**SAUSA300_0097 DNA2/NAM7 helicase-like C-terminal domain-containing protein, Staphylococcus aureus**

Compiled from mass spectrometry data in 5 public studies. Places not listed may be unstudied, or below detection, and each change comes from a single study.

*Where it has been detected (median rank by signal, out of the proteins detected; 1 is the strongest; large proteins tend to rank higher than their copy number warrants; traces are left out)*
- cultured cells: rank 840 of 1400 (4 studies, 610 to 1300)

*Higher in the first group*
- cells of Staphylococcus aureus USA300 LAC grown in TSB | 16 h vs 3 h of growth | 2x (n=4)
- Staphylococcus aureus JE2 (MRSA) cultures grown on agar | growth in milk vs growth on BHI | 3.3x (n=5)
- Staphylococcus aureus JE2 (MRSA) cultures grown on agar | growth in milk vs growth on bovine serum | 4x (n=5)

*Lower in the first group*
- Staphylococcus aureus USA300 LAC wild-type cells grown in TSB | 500 µM 2,2-dipyridyl (6 h) vs untreated | 2.5x (n=3)
- Staphylococcus aureus USA300 Lac (JE2) cells | 6 µM L15 (5 h) vs DMSO | 2.2x (n=4)